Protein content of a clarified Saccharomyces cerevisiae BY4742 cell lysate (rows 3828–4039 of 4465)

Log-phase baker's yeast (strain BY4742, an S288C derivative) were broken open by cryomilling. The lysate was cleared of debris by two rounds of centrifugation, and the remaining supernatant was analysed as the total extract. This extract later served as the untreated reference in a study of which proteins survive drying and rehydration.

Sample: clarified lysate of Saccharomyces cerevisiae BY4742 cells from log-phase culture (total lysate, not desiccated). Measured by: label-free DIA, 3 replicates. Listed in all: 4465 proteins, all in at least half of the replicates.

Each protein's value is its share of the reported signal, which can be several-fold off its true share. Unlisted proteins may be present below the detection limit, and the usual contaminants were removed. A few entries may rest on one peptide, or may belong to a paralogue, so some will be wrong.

- RDS2 [P19541] — 4.6 ppm
- ECI1 [Q05871] — 4.6 ppm
- VPS25 [P47142] — 4.6 ppm
- EMC10 [Q12025] — 4.6 ppm
- KIP1 [P28742] — 4.6 ppm
- APC5 [Q08683] — 4.6 ppm
- SWI5 [P08153] — 4.5 ppm
- BIG1 [P38813] — 4.5 ppm
- VHC1 [P38329] — 4.5 ppm
- RRT8 [Q08219] — 4.5 ppm
- KTD1 [P39548] — 4.5 ppm
- MET30 [P39014] — 4.5 ppm
- CDC7 [P06243] — 4.5 ppm
- SNX41 [Q04053] — 4.5 ppm
- NTH2 [P35172] — 4.5 ppm
- VRG4 [P40107] — 4.5 ppm
- SSA3 [P09435] — 4.5 ppm
- PSY1 [P36082] — 4.5 ppm
- RAD54 [P32863] — 4.5 ppm
- SAM50 [P53969] — 4.5 ppm
- ROX1 [P25042] — 4.5 ppm
- RIF1 [P29539] — 4.5 ppm
- MIT1 [P40002] — 4.5 ppm
- SBE2 [P42223] — 4.4 ppm
- BCK1 [Q01389] — 4.4 ppm
- POP8 [P38208] — 4.4 ppm
- PPS1 [P38148] — 4.4 ppm
- ULP1 [Q02724] — 4.4 ppm
- MET4 [P32389] — 4.4 ppm
- PEX3 [P28795] — 4.4 ppm
- CDC26 [P14724] — 4.4 ppm
- DSE4 [P53753] — 4.4 ppm
- CDC45 [Q08032] — 4.4 ppm
- BUD8 [P41698] — 4.4 ppm
- VPS51 [P36116] — 4.4 ppm
- ALR1 [Q08269] — 4.4 ppm
- MSC1 [Q03104] — 4.3 ppm
- MSC2 [Q03455] — 4.3 ppm
- YEL025C [P39991] — 4.3 ppm
- ISR1 [Q06098] — 4.3 ppm
- NUD1 [P32336] — 4.3 ppm
- FIR1 [P40020] — 4.3 ppm
- RMP1 [Q12530] — 4.3 ppm
- TIP1 [P27654] — 4.3 ppm
- SUM1 [P46676] — 4.3 ppm
- YPL108W [Q02872] — 4.3 ppm
- YJR141W [P47172] — 4.3 ppm
- SPS19 [P32573] — 4.3 ppm
- NDI1 [P32340] — 4.3 ppm
- MCM10 [P32354] — 4.3 ppm
- UGA3 [P26370] — 4.2 ppm
- VPS28 [Q02767] — 4.2 ppm
- RRN6 [P32786] — 4.2 ppm
- ATM1 [P40416] — 4.2 ppm
- AIM36 [Q03798] — 4.2 ppm
- CLB5 [P30283] — 4.2 ppm
- SEN34 [P39707] — 4.2 ppm
- HST1 [P53685] — 4.2 ppm
- CHS2 [P14180] — 4.2 ppm
- SEN15 [Q04675] — 4.2 ppm
- YJL133C-A [Q3E7A3] — 4.2 ppm
- ESBP6 [P53918] — 4.2 ppm
- CCM1 [P48237] — 4.2 ppm
- MIC27 [P50945] — 4.2 ppm
- CWC24 [P53769] — 4.2 ppm
- APC9 [Q12107] — 4.2 ppm
- CHK1 [P38147] — 4.1 ppm
- UBP7 [P40453] — 4.1 ppm
- FUI1 [P38196] — 4.1 ppm
- CIK1 [Q01649] — 4.1 ppm
- AQR1 [P53943] — 4.1 ppm
- YHR131C [P38835] — 4.1 ppm
- SLI15 [P38283] — 4.1 ppm
- SCO1 [P23833] — 4.1 ppm
- VPS62 [P53285] — 4.1 ppm
- MLH3 [Q12083] — 4.1 ppm
- IRC25 [Q07951] — 4.1 ppm
- GPI12 [P23797] — 4.1 ppm
- MSR1 [P38714] — 4.1 ppm
- RCN1 [P36054] — 4.1 ppm
- YPR084W [Q06821] — 4.1 ppm
- ADF1 [Q2V2Q1] — 4 ppm
- ASI2 [P53895] — 4 ppm
- GYP8 [P43570] — 4 ppm
- MKK2 [P32491] — 4 ppm
- YMR114C [Q04471] — 4 ppm
- GZF3 [P42944] — 4 ppm
- BSC6 [Q08280] — 4 ppm
- TIM50 [Q02776] — 4 ppm
- ECM5 [Q03214] — 4 ppm
- PAC1 [P39946] — 4 ppm
- TTI2 [P47168] — 4 ppm
- UBX3 [Q12229] — 4 ppm
- PEX13 [P80667] — 4 ppm
- BTT1 [P40314] — 4 ppm
- TEL1 [P38110] — 4 ppm
- SNG1 [P46950] — 4 ppm
- PSD1 [P39006] — 4 ppm
- MIG2 [P53035] — 4 ppm
- FDH1 [Q08911] — 4 ppm
- RPI1 [P23250] — 3.9 ppm
- CAB5 [Q03941] — 3.9 ppm
- TAF3 [Q12297] — 3.9 ppm
- SDH2 [P21801] — 3.9 ppm
- DYN3 [Q04949] — 3.9 ppm
- VBA4 [Q04602] — 3.9 ppm
- SRO77 [P38163] — 3.9 ppm
- MRPL37 [P36532] — 3.9 ppm
- USA1 [Q03714] — 3.9 ppm
- PTK1 [P36002] — 3.9 ppm
- HPC2 [Q01448] — 3.9 ppm
- TEA1 [P47988] — 3.9 ppm
- ENV10 [Q99382] — 3.9 ppm
- SMC6 [Q12749] — 3.9 ppm
- YKU70 [P32807] — 3.9 ppm
- YJR107C-A [P0CT86] — 3.9 ppm
- CRC1 [Q12289] — 3.9 ppm
- SCO2 [P38072] — 3.9 ppm
- PUT3 [P25502] — 3.9 ppm
- MGL2 [Q03649] — 3.8 ppm
- SWC3 [P31376] — 3.8 ppm
- KAR3 [P17119] — 3.8 ppm
- RAD24 [P32641] — 3.8 ppm
- BLI1 [P35727] — 3.8 ppm
- FET4 [P40988] — 3.8 ppm
- TPO1 [Q07824] — 3.8 ppm
- YPL107W [Q02873] — 3.8 ppm
- TGL3 [P40308] — 3.8 ppm
- YDR090C [Q03193] — 3.8 ppm
- YLR278C [Q05854] — 3.8 ppm
- VHS3 [Q08438] — 3.8 ppm
- IZH1 [Q03419] — 3.8 ppm
- YPR196W [Q06595] — 3.8 ppm
- MF(ALPHA)1 [P01149] — 3.8 ppm
- ITC1 [P53125] — 3.7 ppm
- SLM3 [Q12093] — 3.7 ppm
- PPZ2 [P33329] — 3.7 ppm
- YPR098C [Q06089] — 3.7 ppm
- SPC29 [P33419] — 3.7 ppm
- AIM32 [Q04689] — 3.7 ppm
- CBF2 [P32504] — 3.7 ppm
- GUT1 [P32190] — 3.7 ppm
- SPO14 [P36126] — 3.7 ppm
- SPT21 [P35209] — 3.7 ppm
- DIA2 [Q08496] — 3.7 ppm
- TIP20 [P33891] — 3.7 ppm
- MRP49 [P32388] — 3.7 ppm
- SPC24 [Q04477] — 3.7 ppm
- ATG33 [Q06485] — 3.7 ppm
- COS9 [P36034] — 3.7 ppm
- YLR149C [Q99296] — 3.7 ppm
- SPC72 [P39723] — 3.7 ppm
- DOC1 [P53068] — 3.7 ppm
- ICL1 [P28240] — 3.6 ppm
- PCD1 [Q12524] — 3.6 ppm
- NCE103 [P53615] — 3.6 ppm
- RTG1 [P32607] — 3.6 ppm
- OSW7 [P43611] — 3.6 ppm
- YJR124C [P47159] — 3.6 ppm
- PML39 [Q03760] — 3.6 ppm
- PFA4 [Q12006] — 3.6 ppm
- CNL1 [Q06333] — 3.6 ppm
- COX5A [P00424] — 3.6 ppm
- TVP18 [Q04767] — 3.6 ppm
- RTC6 [O14464] — 3.6 ppm
- SPC2 [Q04969] — 3.6 ppm
- PPQ1 [P32945] — 3.6 ppm
- SSK22 [P25390] — 3.6 ppm
- PCL7 [P40186] — 3.6 ppm
- UCC1 [Q05947] — 3.6 ppm
- GEP7 [P53171] — 3.6 ppm
- MUS81 [Q04149] — 3.5 ppm
- ENV7 [Q12003] — 3.5 ppm
- AVO1 [Q08236] — 3.5 ppm
- YNR061C [P53747] — 3.5 ppm
- YGL041W-A [P0C5N3] — 3.5 ppm
- CTF19 [Q02732] — 3.5 ppm
- BUD4 [P47136] — 3.5 ppm
- GEM1 [P39722] — 3.5 ppm
- RTN2 [Q12443] — 3.5 ppm
- DIA1 [P54005] — 3.5 ppm
- ATG44 [Q2V2P4] — 3.5 ppm
- YGK3 [Q12222] — 3.5 ppm
- SWM1 [Q12379] — 3.5 ppm
- NFI1 [Q12216] — 3.5 ppm
- YMR265C [Q03508] — 3.5 ppm
- BLS1 [Q06071] — 3.5 ppm
- PEX29 [Q03370] — 3.5 ppm
- PMS1 [P14242] — 3.5 ppm
- MCM21 [Q06675] — 3.5 ppm
- MMM1 [P41800] — 3.5 ppm
- RAD30 [Q04049] — 3.4 ppm
- PEP7 [P32609] — 3.4 ppm
- RCR1 [P38212] — 3.4 ppm
- PSY3 [Q12318] — 3.4 ppm
- MRPL31 [P14063] — 3.4 ppm
- PRM9/PRM8 [P39551] — 3.4 ppm
- TY2B-OR1 [Q12113] — 3.4 ppm
- ELA1 [P53861] — 3.4 ppm
- MTG2 [P38860] — 3.4 ppm
- ERT1 [P38140] — 3.4 ppm
- TGL1 [P34163] — 3.4 ppm
- DLD1 [P32891] — 3.4 ppm
- ERG29 [P40207] — 3.4 ppm
- SIR3 [P06701] — 3.4 ppm
- ATP25 [Q03153] — 3.4 ppm
- SUR1 [P33300] — 3.4 ppm
- RRI1 [Q12468] — 3.4 ppm
- TFC6 [Q06339] — 3.4 ppm
- SNZ1 [Q03148] — 3.4 ppm
- UIP3 [P39547] — 3.4 ppm
- YNR048W [P53740] — 3.3 ppm